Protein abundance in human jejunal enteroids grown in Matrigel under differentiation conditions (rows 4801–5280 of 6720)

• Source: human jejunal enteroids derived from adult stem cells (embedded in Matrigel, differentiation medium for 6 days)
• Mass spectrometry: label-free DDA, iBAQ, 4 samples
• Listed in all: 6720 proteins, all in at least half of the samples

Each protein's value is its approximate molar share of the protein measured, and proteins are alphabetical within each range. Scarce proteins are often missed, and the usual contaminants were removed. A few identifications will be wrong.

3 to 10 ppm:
• ABCC4, ATP-binding cassette sub-family C member 4
• ABHD4, (Lyso)-N-acylphosphatidylethanolamine lipase
• ABTB2, Ankyrin repeat and BTB/POZ domain-containing protein 2
• ACAP2, Arf-GAP with coiled-coil, ANK repeat and PH domain-containing protein 2
• ACBD6, Acyl-CoA-binding domain-containing protein 6
• ACYP2, Acylphosphatase-2
• ADAP1, Arf-GAP with dual PH domain-containing protein 1
• ADNP, Activity-dependent neuroprotector homeobox protein
• ADRA2A, Alpha-2A adrenergic receptor
• AHCTF1, Protein ELYS
• AHCYL2, Adenosylhomocysteinase 3
• AHNAK2, Protein AHNAK2
• ALDH1L1, Cytosolic 10-formyltetrahydrofolate dehydrogenase
• ALOX5, Polyunsaturated fatty acid 5-lipoxygenase
• AMBRA1, Activating molecule in BECN1-regulated autophagy protein 1
• ANAPC2, Anaphase-promoting complex subunit 2
• ANAPC5, Anaphase-promoting complex subunit 5
• ANKH, Mineralization regulator ANKH
• ANKS1A, Ankyrin repeat and SAM domain-containing protein 1A
• ANXA9, Annexin A9
• AP4M1, AP-4 complex subunit mu-1
• AP4S1, AP-4 complex subunit sigma-1
• APIP, Methylthioribulose-1-phosphate dehydratase
• ARG2, Arginase-2, mitochondrial
• ARHGAP12, Rho GTPase-activating protein 12
• ARHGAP17, Rho GTPase-activating protein 17
• ARHGEF35, Rho guanine nucleotide exchange factor 35
• ARHGEF37, Rho guanine nucleotide exchange factor 37
• ARHGEF40, Rho guanine nucleotide exchange factor 40
• Ark2n, Protein ARK2N
• Arl5a, ADP-ribosylation factor-like protein 5A
• ARMC8, Armadillo repeat-containing protein 8
• ARMH3, Armadillo-like helical domain-containing protein 3
• ATP2C1, Calcium-transporting ATPase type 2C member 1
• AURKB, Aurora kinase B
• AVEN, Cell death regulator Aven
• B3GALT5, Beta-1,3-galactosyltransferase 5
• B4GALT3, Beta-1,4-galactosyltransferase 3
• B4GALT7, Beta-1,4-galactosyltransferase 7
• BAZ2A, Bromodomain adjacent to zinc finger domain protein 2A
• BCR, Breakpoint cluster region protein
• Bod1, Biorientation of chromosomes in cell division protein 1
• BTAF1, TATA-binding protein-associated factor 172
• C19orf12, Protein C19orf12
• C1orf198, Uncharacterized protein C1orf198
• C3orf38, Uncharacterized protein C3orf38 homolog
• C9orf78, Splicing factor C9orf78
• CACUL1, CDK2-associated and cullin domain-containing protein 1
• CASKIN2, Caskin-2
• CASP10, Caspase-10
• CASTOR1, Cytosolic arginine sensor for mTORC1 subunit 1
• CCDC120, Coiled-coil domain-containing protein 120
• CCDC127, Coiled-coil domain-containing protein 127
• CCDC9B, Coiled-coil domain-containing protein 9B
• CD40, Tumor necrosis factor receptor superfamily member 5
• CD55, Complement decay-accelerating factor
• CDC16, Cell division cycle protein 16 homolog
• CDC20, Cell division cycle protein 20 homolog
• CDHR2, Cadherin-related family member 2
• CDX2, Homeobox protein CDX-2
• CFAP36, Cilia- and flagella-associated protein 36
• CFDP1, Craniofacial development protein 1
• CLK3, Dual specificity protein kinase CLK3
• CNBP, CCHC-type zinc finger nucleic acid binding protein
• CNKSR1, Connector enhancer of kinase suppressor of ras 1
• COL14A1, Collagen alpha-1(XIV) chain
• COL4A2, Collagen alpha-2(IV) chain
• CPTP, Ceramide-1-phosphate transfer protein
• CRIP2, Cysteine-rich protein 2
• CRNKL1, Crooked neck-like protein 1
• CROT, Peroxisomal carnitine O-octanoyltransferase
• Ctnna2, Catenin alpha-2
• CTSS, Cathepsin S
• CUL7, Cullin-7
• CUTC, Copper homeostasis protein cutC homolog
• CYP2U1, Cytochrome P450 2U1
• Cyth3/Cyth2, Cytohesin-3
• DAB2IP, Disabled homolog 2-interacting protein
• DAP, Death-associated protein 1
• DAXX, Death domain-associated protein 6
• DDO, D-aspartate oxidase
• DENND2D, DENN domain-containing protein 2D
• DENND6A, Protein DENND6A
• DEPTOR, DEP domain-containing mTOR-interacting protein
• DHX37, Probable ATP-dependent RNA helicase DHX37
• DIAPH2, Protein diaphanous homolog 2
• DLG3, Disks large homolog 3
• DNAJB12, DnaJ homolog subfamily B member 12
• Dnm3, Dynamin-3
• DOCK9, Dedicator of cytokinesis protein 9
• DPH5, Diphthine methyl ester synthase
• DTX2, Probable E3 ubiquitin-protein ligase DTX2
• DTX3L, E3 ubiquitin-protein ligase DTX3L
• DUS1L, tRNA-dihydrouridine(16/17) synthase [NAD(P)(+)]-like
• EBAG9, Receptor-binding cancer antigen expressed on SiSo cells
• ECE1, Endothelin-converting enzyme 1
• Eed, Polycomb protein EED
• EFR3A, Protein EFR3 homolog A
• EGFR, Epidermal growth factor receptor
• EHBP1L1, EH domain-binding protein 1-like protein 1
• EIF2D, Eukaryotic translation initiation factor 2D
• ELF3, ETS-related transcription factor Elf-3
• EMB, Embigin
• ENOSF1, Mitochondrial enolase superfamily member 1
• ENPP4, Bis(5'-adenosyl)-triphosphatase ENPP4
• ERBIN, Erbin
• ERF, ETS domain-containing transcription factor ERF
• ETV6, Transcription factor ETV6
• EXD2, Exonuclease 3'-5' domain-containing protein 2
• EXOC1, Exocyst complex component 1
• FAM169A, Soluble lamin-associated protein of 75 kDa
• FAM83E, Protein FAM83E
• FASTKD1, FAST kinase domain-containing protein 1, mitochondrial
• FCHO2, F-BAR domain only protein 2
• FMR1, Fragile X messenger ribonucleoprotein 1
• FNBP4, Formin-binding protein 4
• FOXO3, Forkhead box protein O3
• FPGT, Fucose-1-phosphate guanylyltransferase
• FRYL, Protein furry homolog-like
• FTL, Ferritin light chain
• FTSJ1, tRNA (cytidine(32)/guanosine(34)-2'-O)-methyltransferase
• FYCO1, FYVE and coiled-coil domain-containing protein 1
• FYN, Tyrosine-protein kinase Fyn
• Gabarapl2, Gamma-aminobutyric acid receptor-associated protein-like 2
• GCC2, GRIP and coiled-coil domain-containing protein 2
• GINS2, DNA replication complex GINS protein PSF2
• GLCE, D-glucuronyl C5-epimerase
• GMIP, GEM-interacting protein
• GOLGA3, Golgin subfamily A member 3
• GOLGA5, Golgin subfamily A member 5
• GPALPP1, GPALPP motifs-containing protein 1
• GPR180, Integral membrane protein GPR180
• GSTCD, Glutathione S-transferase C-terminal domain-containing protein
• GTF3C1, General transcription factor 3C polypeptide 1
• GTF3C5, General transcription factor 3C polypeptide 5
• HAUS1, HAUS augmin-like complex subunit 1
• HAUS2, HAUS augmin-like complex subunit 2
• HAUS7, HAUS augmin-like complex subunit 7
• HAUS8, HAUS augmin-like complex subunit 8
• HCK, Tyrosine-protein kinase HCK
• HERC2, E3 ubiquitin-protein ligase HERC2
• HEXIM2, Protein HEXIM2
• HNF4G, Hepatocyte nuclear factor 4-gamma
• HNRNPCL4/HNRNPCL3/HNRNPCL1/…, Heterogeneous nuclear ribonucleoprotein C-like 4
• HSD11B2, 11-beta-hydroxysteroid dehydrogenase type 2
• IFT20, Intraflagellar transport protein 20 homolog
• IGSF3, Immunoglobulin superfamily member 3
• IKBKG, NF-kappa-B essential modulator
• INPP5K, Inositol polyphosphate 5-phosphatase K
• INPPL1, Phosphatidylinositol 3,4,5-trisphosphate 5-phosphatase 2
• IPMK, Inositol polyphosphate multikinase
• IPO8, Importin-8
• IRS2, Insulin receptor substrate 2
• ITGB5, Integrin beta-5
• ITSN1, Intersectin-1
• KAT7, Histone acetyltransferase KAT7
• KAT8, Histone acetyltransferase KAT8
• KCNE3, Potassium voltage-gated channel subfamily E member 3
• KCTD21, BTB/POZ domain-containing protein KCTD21
• Kdelr1, ER lumen protein-retaining receptor 1
• KDM2A, Lysine-specific demethylase 2A
• KDM5C, Lysine-specific demethylase 5C
• KIF23, Kinesin-like protein KIF23
• KITLG, Kit ligand
• KLF13, Krueppel-like factor 13
• KLF3, Krueppel-like factor 3
• KLF5, Krueppel-like factor 5
• LPGAT1, Acyl-CoA:lysophosphatidylglycerol acyltransferase 1
• LPXN, Leupaxin
• LRRC75A, Leucine-rich repeat-containing protein 75A
• LTN1, E3 ubiquitin-protein ligase listerin
• LTV1, Protein LTV1 homolog
• LUZP1, Leucine zipper protein 1
• MAD2L1BP, MAD2L1-binding protein
• MAGI1, Membrane-associated guanylate kinase, WW and PDZ domain-containing protein 1
• MAGOH, Protein mago nashi homolog
• MALT1, Mucosa-associated lymphoid tissue lymphoma translocation protein 1
• MANBAL, Protein MANBAL
• MAP3K20, Mitogen-activated protein kinase kinase kinase 20
• MAX, Protein max
• MBD2, Methyl-CpG-binding domain protein 2
• MBP, Myelin basic protein
• ME3, NADP-dependent malic enzyme, mitochondrial
• MECP2, Methyl-CpG-binding protein 2
• MED15, Mediator of RNA polymerase II transcription subunit 15
• MED24, Mediator of RNA polymerase II transcription subunit 24
• MED27, Mediator of RNA polymerase II transcription subunit 27
• MED31, Mediator of RNA polymerase II transcription subunit 31
• MEN1, Menin
• METTL14, N(6)-adenosine-methyltransferase non-catalytic subunit METTL14
• METTL16, RNA N(6)-adenosine-methyltransferase METTL16
• MFGE8, Lactadherin
• MFN2, Mitofusin-2
• MKRN2, E3 ubiquitin-protein ligase makorin-2
• MMP14, Matrix metalloproteinase-14
• MOCOS, Molybdenum cofactor sulfurase
• MOCS2, Molybdopterin synthase catalytic subunit
• MPHOSPH8, M-phase phosphoprotein 8
• MPZL1, Myelin protein zero-like protein 1
• MRPS15, Small ribosomal subunit protein uS15m
• MSH3, DNA mismatch repair protein Msh3
• MTA3, Metastasis-associated protein MTA3
• MTFMT, Methionyl-tRNA formyltransferase, mitochondrial
• MTHFR, Methylenetetrahydrofolate reductase (NADPH)
• Naa40, N-alpha-acetyltransferase 40
• NAA80, N-alpha-acetyltransferase 80
• NAGPA, N-acetylglucosamine-1-phosphodiester alpha-N-acetylglucosaminidase
• NCBP3, Nuclear cap-binding protein subunit 3
• NCDN, Neurochondrin
• NDE1/NDEL1, Nuclear distribution protein nudE homolog 1
• NDUFAF1, Complex I intermediate-associated protein 30, mitochondrial
• NEDD4, E3 ubiquitin-protein ligase NEDD4
• NES, Nestin
• NFATC2, Nuclear factor of activated T-cells, cytoplasmic 2
• NFIA, Nuclear factor 1 A-type
• NFIC, Nuclear factor 1 C-type
• NHLRC3, NHL repeat-containing protein 3
• NIBAN1, Protein Niban 1
• NOC3L, Nucleolar complex protein 3 homolog
• NOL9, Polynucleotide 5'-hydroxyl-kinase NOL9
• NOP16, Nucleolar protein 16
• NPEPL1, Probable aminopeptidase NPEPL1
• NT5E, 5'-nucleotidase
• NTS, Neurotensin/neuromedin N
• NUCKS1, Nuclear ubiquitous casein and cyclin-dependent kinase substrate 1
• NUSAP1, Nucleolar and spindle-associated protein 1
• ORC5, Origin recognition complex subunit 5
• ORMDL1, ORM1-like protein 1
• OSBPL11, Oxysterol-binding protein-related protein 11
• OXNAD1, Oxidoreductase NAD-binding domain-containing protein 1
• PALS1, Protein PALS1
• PARG, Poly(ADP-ribose) glycohydrolase
• PARP14, Protein mono-ADP-ribosyltransferase PARP14
• PATJ, InaD-like protein
• PBRM1, Protein polybromo-1
• PDCL3, Phosducin-like protein 3
• PDK2, [Pyruvate dehydrogenase (acetyl-transferring)] kinase isozyme 2, mitochondrial
• PDP1, [Pyruvate dehydrogenase [acetyl-transferring]]-phosphatase 1, mitochondrial
• PDPK1/PDPK2P, 3-phosphoinositide-dependent protein kinase 1
• PDSS2, All trans-polyprenyl-diphosphate synthase PDSS2
• PDZK1/PDZK1P1, Na(+)/H(+) exchange regulatory cofactor NHE-RF3
• PEX13, Peroxisomal membrane protein PEX13
• PHAX, Phosphorylated adapter RNA export protein
• PHF23, PHD finger protein 23
• PI4K2B, Phosphatidylinositol 4-kinase type 2-beta
• PIAS1, E3 SUMO-protein ligase PIAS1
• PIGG, GPI ethanolamine phosphate transferase 2, catalytic subunit
• PIK3C3, Phosphatidylinositol 3-kinase catalytic subunit type 3
• PIK3CB, Phosphatidylinositol 4,5-bisphosphate 3-kinase catalytic subunit beta isoform
• PIK3R2, Phosphatidylinositol 3-kinase regulatory subunit beta
• PIP4P1, Type 1 phosphatidylinositol 4,5-bisphosphate 4-phosphatase
• PISD, Phosphatidylserine decarboxylase proenzyme, mitochondrial
• PKMYT1, Membrane-associated tyrosine- and threonine-specific cdc2-inhibitory kinase
• PKN1, Serine/threonine-protein kinase N1
• PLA2G15, Lysosomal phospholipase A and acyltransferase
• PLAUR, Urokinase plasminogen activator surface receptor
• PLCD1, 1-phosphatidylinositol 4,5-bisphosphate phosphodiesterase delta-1
• PLCG1, 1-phosphatidylinositol 4,5-bisphosphate phosphodiesterase gamma-1
• PLD1, Phospholipase D1
• PLEKHA5, Pleckstrin homology domain-containing family A member 5
• PLEKHA7, Pleckstrin homology domain-containing family A member 7
• PLPP3, Phospholipid phosphatase 3
• PLXDC2, Plexin domain-containing protein 2
• PNPLA4, Patatin-like phospholipase domain-containing protein 4
• POFUT2, GDP-fucose protein O-fucosyltransferase 2
• POLD3, DNA polymerase delta subunit 3
• POLR1B, DNA-directed RNA polymerase I subunit RPA2
• Polr2d, DNA-directed RNA polymerase II subunit RPB4
• POLR3D, DNA-directed RNA polymerase III subunit RPC4
• POM121C, Nuclear envelope pore membrane protein POM 121C
• POMK, Protein O-mannose kinase
• POP4, Ribonuclease P protein subunit p29
• PPIP5K1, Inositol hexakisphosphate and diphosphoinositol-pentakisphosphate kinase 1
• PRAP1, Proline-rich acidic protein 1
• PRMT3, Protein arginine N-methyltransferase 3
• PRMT6, Protein arginine N-methyltransferase 6
• PRMT9, Protein arginine N-methyltransferase 9
• PRRC2A, Protein PRRC2A
• PTK6, Protein-tyrosine kinase 6
• PTPRH, Receptor-type tyrosine-protein phosphatase H
• PUSL1, tRNA pseudouridine synthase-like 1
• PXDC1, PX domain-containing protein 1
• RAB24, Ras-related protein Rab-24
• RAB29, Ras-related protein Rab-7L1
• RBBP5, Retinoblastoma-binding protein 5
• RBFA, Putative ribosome-binding factor A, mitochondrial
• RBKS, Ribokinase
• RBM22, Pre-mRNA-splicing factor RBM22
• RBM28, RNA-binding protein 28
• RGL3, Ral guanine nucleotide dissociation stimulator-like 3
• RINT1, RAD50-interacting protein 1
• RNF123, E3 ubiquitin-protein ligase RNF123
• RNF138, E3 ubiquitin-protein ligase RNF138
• ROCK1, Rho-associated protein kinase 1
• RPRD2, Regulation of nuclear pre-mRNA domain-containing protein 2
• RPS6KB2, Ribosomal protein S6 kinase beta-2
• RPTOR, Regulatory-associated protein of mTOR
• SARAF, Store-operated calcium entry-associated regulatory factor
• SCYL3, Protein-associating with the carboxyl-terminal domain of ezrin
• SGSM3, Small G protein signaling modulator 3
• SH3BP4, SH3 domain-binding protein 4
• SH3D19, SH3 domain-containing protein 19
• SHB, SH2 domain-containing adapter protein B
• SIRT2, NAD-dependent protein deacetylase sirtuin-2
• SIRT6, NAD-dependent protein deacylase sirtuin-6
• SLC25A29, Mitochondrial basic amino acids transporter
• SLC25A32, Solute carrier family 25 member 32
• SLC25A40, Mitochondrial glutathione transporter SLC25A40
• SLC35A3, UDP-N-acetylglucosamine transporter
• SLC6A8, Sodium- and chloride-dependent creatine transporter 1
• SLC7A7, Y+L amino acid transporter 1
• SLFN5, Schlafen family member 5
• SMARCC1, SWI/SNF complex subunit SMARCC1
• SMG8, Nonsense-mediated mRNA decay factor SMG8
• SMG9, Nonsense-mediated mRNA decay factor SMG9
• SMN1, Survival motor neuron protein
• SNX17, Sorting nexin-17
• SP3, Transcription factor Sp3
• SPPL2A, Signal peptide peptidase-like 2A
• SPTB, Spectrin beta chain, erythrocytic
• SPTBN2, Spectrin beta chain, non-erythrocytic 2
• SRBD1, S1 RNA-binding domain-containing protein 1
• ST6GALNAC4, Alpha-N-acetyl-neuraminyl-2,3-beta-galactosyl-1,3-N-acetyl-galactosaminide alpha-2,6-sialyltransferase
• STAMBPL1, AMSH-like protease
• STAT2, Signal transducer and activator of transcription 2
• STK10, Serine/threonine-protein kinase 10
• STK38L, Serine/threonine-protein kinase 38-like
• STX18, Syntaxin-18
• STXBP6, Syntaxin-binding protein 6
• SVIL, Supervillin
• SZRD1, SUZ RNA-binding domain-containing
• TACO1, Translational activator of cytochrome c oxidase 1
• TAF6L, TAF6-like RNA polymerase II p300/CBP-associated factor-associated factor 65 kDa subunit 6L
• TAF8, Transcription initiation factor TFIID subunit 8
• TANC1, Protein TANC1
• TBC1D10B, TBC1 domain family member 10B
• TBC1D20, TBC1 domain family member 20
• Tbp, TATA-box-binding protein
• TDP2, Tyrosyl-DNA phosphodiesterase 2
• TERF2, Telomeric repeat-binding factor 2
• TFAP4, Transcription factor AP-4
• TFDP1, Transcription factor Dp-1
• TFIP11, Tuftelin-interacting protein 11
• THBS2, Thrombospondin-2
• THEM4, Acyl-coenzyme A thioesterase THEM4
• TICAM1, TIR domain-containing adapter molecule 1
• TLN2, Talin-2
• TMEM126B, Complex I assembly factor TMEM126B, mitochondrial
• TMEM161B, Transmembrane protein 161B
• TMEM176B, Transmembrane protein 176B
• TMEM192, Transmembrane protein 192
• TMTC3, Protein O-mannosyl-transferase TMTC3
• TNFRSF11A, Tumor necrosis factor receptor superfamily member 11A
• TNS3, Tensin-3
• TRAFD1, TRAF-type zinc finger domain-containing protein 1
• TRAPPC2L, Trafficking protein particle complex subunit 2-like protein
• TRAPPC6B, Trafficking protein particle complex subunit 6B
• TRIM14, Tripartite motif-containing protein 14
• TRIM2, Tripartite motif-containing protein 2
• TRIM4, E3 ubiquitin-protein ligase TRIM4
• TRIOBP, TRIO and F-actin-binding protein
• TRIP4, Activating signal cointegrator 1
• TRIP6, Thyroid receptor-interacting protein 6
• TRMT11, tRNA (guanine(10)-N(2))-methyltransferase TRMT11
• TRMT2A, tRNA (uracil-5-)-methyltransferase homolog A
• TRMT6, tRNA (adenine(58)-N(1))-methyltransferase non-catalytic subunit TRM6
• TRUB1, Pseudouridylate synthase TRUB1
• TSPYL1, Testis-specific Y-encoded-like protein 1
• TTC27, Tetratricopeptide repeat protein 27
• TTPAL, Alpha-tocopherol transfer protein-like
• UBE2J1, Ubiquitin-conjugating enzyme E2 J1
• Unc119, Protein unc-119 homolog A
• UNC13D, Protein unc-13 homolog D
• UNG, Uracil-DNA glycosylase
• UPF2, Regulator of nonsense transcripts 2
• UPP1, Uridine phosphorylase 1
• UQCC4, Ubiquinol-cytochrome c reductase complex assembly factor 4
• URB1, Nucleolar pre-ribosomal-associated protein 1
• USP12, Ubiquitin carboxyl-terminal hydrolase 12
• USP48, Ubiquitin carboxyl-terminal hydrolase 48
• UTP20, Small subunit processome component 20 homolog
• VEZF1, Vascular endothelial zinc finger 1
• VIPAS39, Spermatogenesis-defective protein 39 homolog
• VPS11, Vacuolar protein sorting-associated protein 11 homolog
• VPS53, Vacuolar protein sorting-associated protein 53 homolog
• VTI1A, Vesicle transport through interaction with t-SNAREs homolog 1A
• WIPI2, WD repeat domain phosphoinositide-interacting protein 2
• XAB2, Pre-mRNA-splicing factor SYF1
• XPO6, Exportin-6
• XRCC1, DNA repair protein XRCC1
• ZBTB8OS, Protein archease
• ZC3H11A, Zinc finger CCCH domain-containing protein 11A
• ZC3H18, Zinc finger CCCH domain-containing protein 18
• ZDHHC20, Palmitoyltransferase ZDHHC20
• ZG16, Zymogen granule membrane protein 16
• ZNF705B/ZNF705D, Zinc finger protein 705B
• ZWILCH, Protein zwilch homolog

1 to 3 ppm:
• ADCK5, Uncharacterized aarF domain-containing protein kinase 5
• ANKRD17, Ankyrin repeat domain-containing protein 17
• APTX, Aprataxin
• ARNT, Aryl hydrocarbon receptor nuclear translocator
• ATAD3B, ATPase family AAA domain-containing protein 3B
• BARGIN, Bargin
• C18orf21, UPF0711 protein C18orf21
• C7, Complement component C7
• CAPN15, Calpain-15
• CCDC137, Coiled-coil domain-containing protein 137
• CCNY, Cyclin-Y
• CLCC1, Chloride channel CLIC-like protein 1
• CLIP1, CAP-Gly domain-containing linker protein 1
• COQ8B, Atypical kinase COQ8B, mitochondrial
• DAPK3, Death-associated protein kinase 3
• DCUN1D5, DCN1-like protein 5
• DDHD2, Triacylglycerol hydrolase DDHD2
• DDX41, Probable ATP-dependent RNA helicase DDX41
• DERL3, Derlin-3
• DHX32, Putative pre-mRNA-splicing factor ATP-dependent RNA helicase DHX32
• DIPK2A, Divergent protein kinase domain 2A
• EEF2K, Eukaryotic elongation factor 2 kinase
• ERCC4, DNA repair endonuclease XPF
• FAM83G, Protein FAM83G
• FAR2, Fatty acyl-CoA reductase 2
• FARP2, FERM, ARHGEF and pleckstrin domain-containing protein 2
• FBXL12, F-box/LRR-repeat protein 12
• GMFG, Glia maturation factor gamma
• GPR39, G-protein coupled receptor 39
• GRIPAP1, GRIP1-associated protein 1
• GTF2E2, Transcription initiation factor IIE subunit beta
• H1-4, Histone H1.4
• HFE, Hereditary hemochromatosis protein
• HMG20A, High mobility group protein 20A
• HSPA13, Heat shock 70 kDa protein 13
• INTS12, Integrator complex subunit 12
• Iqsec2, IQ motif and SEC7 domain-containing protein 2
• ISG15, Ubiquitin-like protein ISG15
• KCNN4, Intermediate conductance calcium-activated potassium channel protein 4
• Kctd9, BTB/POZ domain-containing protein KCTD9
• KIF11, Kinesin-like protein KIF11
• LMBRD1, Lysosomal cobalamin transport escort protein LMBD1
• LMBRD2, G-protein coupled receptor-associated protein LMBRD2
• LRCH3, DISP complex protein LRCH3
• MICA, MHC class I polypeptide-related sequence A
• MRPL33, Large ribosomal subunit protein bL33m
• NADK, NAD kinase
• NAPEPLD, N-acyl-phosphatidylethanolamine-hydrolyzing phospholipase D
• OAS1, 2'-5'-oligoadenylate synthase 1
• PANK3, Pantothenate kinase 3
• PARS2, Probable proline--tRNA ligase, mitochondrial
• PICK1, PRKCA-binding protein
• PIN4, Peptidyl-prolyl cis-trans isomerase NIMA-interacting 4
• POLG2, DNA polymerase subunit gamma-2
• POLR3F, DNA-directed RNA polymerase III subunit RPC6
• PPP1R10, Serine/threonine-protein phosphatase 1 regulatory subunit 10
• Ppp2r5b, Serine/threonine-protein phosphatase 2A 56 kDa regulatory subunit beta isoform
• PQBP1, Polyglutamine-binding protein 1
• PXK, PX domain-containing protein kinase-like protein
• RAB34, Ras-related protein Rab-34
• RARS2, Probable arginine--tRNA ligase, mitochondrial
• Rassf3, Ras association domain-containing protein 3
• Rbm5, RNA-binding protein 5
• RFX1, MHC class II regulatory factor RFX1
• RPP40, Ribonuclease P protein subunit p40
• RPS6KA4, Ribosomal protein S6 kinase alpha-4
• RSPRY1, RING finger and SPRY domain-containing protein 1
• SCARA5, Scavenger receptor class A member 5
• SETD7, Histone-lysine N-methyltransferase SETD7
• SLC38A2, Sodium-coupled neutral amino acid symporter 2
• SNCG, Gamma-synuclein
• SNX8, Sorting nexin-8
• SORBS1, Sorbin and SH3 domain-containing protein 1
• STAU2, Double-stranded RNA-binding protein Staufen homolog 2
• STK3, Serine/threonine-protein kinase 3
• TAOK1, Serine/threonine-protein kinase TAO1
• THOC1, THO complex subunit 1
• TMEM186, Transmembrane protein 186
• TRAPPC9, Trafficking protein particle complex subunit 9
• TTI2, TELO2-interacting protein 2
• VCPIP1, Deubiquitinating protein VCPIP1
• VTN, Vitronectin
• WDR70, WD repeat-containing protein 70